Tcof1 – Treacle ribosome biogenesis factor 1 in Rattus norvegicus

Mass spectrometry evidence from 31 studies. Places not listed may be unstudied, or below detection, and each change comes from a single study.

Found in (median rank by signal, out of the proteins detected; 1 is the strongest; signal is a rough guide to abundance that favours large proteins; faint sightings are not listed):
R28 cells  #440 of 4200 (1 study)
Sertoli cells  #530 of 4400 (1 study)
heart primordium  #860 of 7200 (1 study)
neurointermediate lobe of pituitary  #1000 of 7400 (2 studies, 680 to 1400)
thymus  #760 of 3800 (1 study)
primitive heart tube  #1200 of 7100 (1 study)
cardiomyocytes  #1400 of 5500 (1 study)
INS-1 cells  #1500 of 5000 (1 study)
spermatocytes  #1700 of 4300 (1 study)
astrocytes  #1500 of 3700 (1 study)
heart  #2100 of 6500 (2 studies, 1800 to 2300)
cultured neuronal cells  #2100 of 6300 (1 study)
atrial cardiomyocytes  #1900 of 4400 (1 study)
bone marrow mesenchymal stromal cells  #2500 of 7300 (1 study)
submandibular gland  #2100 of 4700 (1 study)
spermatids  #2100 of 4200 (1 study)
RCS cells  #1900 of 3400 (1 study)
right atrium  #2600 of 5700 (1 study)
left ventricle  #2600 of 5400 (1 study)
PC12 cells  #2200 of 3700 (2 studies, 2000 to 2300)
left atrium  #2700 of 5600 (1 study)
INS-1E cells  #3600 of 10000 (1 study)
right ventricle  #3000 of 5300 (1 study)
prostate  #2600 of 3900 (1 study)
NR8383 cells  #3200 of 6000 (1 study)
kidney  #3700 of 7600 (2 studies, 3100 to 4300)
cerebellum molecular layer  #3100 of 5100 (1 study)
glomerulus  #3400 of 6200 (1 study)
frontal cortex  #3700 of 6700 (1 study)
cortical neurons  #3200 of 4700 (1 study)
hippocampus  #4400 of 8500 (2 studies, 3500 to 5300)
kidney tubules  #3900 of 5900 (1 study)

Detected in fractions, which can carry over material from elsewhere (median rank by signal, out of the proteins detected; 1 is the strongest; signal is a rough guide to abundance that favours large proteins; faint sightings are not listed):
INS-1E cells, membranes  #1300 of 9300 (1 study)
INS-1E cells, nucleus  #2400 of 9300 (1 study)

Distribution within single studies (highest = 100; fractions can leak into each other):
fractions of INS-1E cells: membranes 100, nucleus 48, whole 26, cytoplasm 4

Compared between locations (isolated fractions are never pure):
femoral bone tissue of rats | defect callus with scaffold vs contralateral bone, diabetic rats, 21 days | 2× higher (n=4)
Rattus norvegicus INS-1E cells | cytoplasm vs total lysate | 9.6× lower (n=3)
Rattus norvegicus INS-1E cells | membrane fraction vs total lysate | 3.1× higher (n=3)
Rattus norvegicus INS-1E cells | nucleus vs total lysate | 1.7× higher (n=3)

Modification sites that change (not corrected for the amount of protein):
S168 and/or T170 phosphorylation (D4A206): differentiated rat L6 myotubes | hyperosmotic stress vs untreated | 9.3× lower (n=3)
S577 phosphorylation (D4A206): differentiated rat L6 myotubes | DNP vs untreated | 2.8× higher (n=4)
S577 phosphorylation (D4A206): differentiated rat L6 myotubes | aripiprazole vs untreated | quantified only in aripiprazole (n=4)
S580 phosphorylation (D4A206): differentiated rat L6 myotubes | DNP vs untreated | 3.4× higher (n=4)
T946 phosphorylation (D4A206): differentiated rat L6 myotubes | hyperosmotic stress vs untreated | 2.8× lower (n=3)